# Nqo1 (Flavodoxin_2 domain-containing protein), Cavia porcellus

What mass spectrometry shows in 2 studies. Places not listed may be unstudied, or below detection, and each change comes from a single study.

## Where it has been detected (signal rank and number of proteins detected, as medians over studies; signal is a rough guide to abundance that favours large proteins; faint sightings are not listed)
- cochlea  #100 of 1300 (1 study)
- choroid  #430 of 6700 (1 study)
- sclera  #820 of 6100 (1 study)
- retina  #1100 of 6600 (1 study)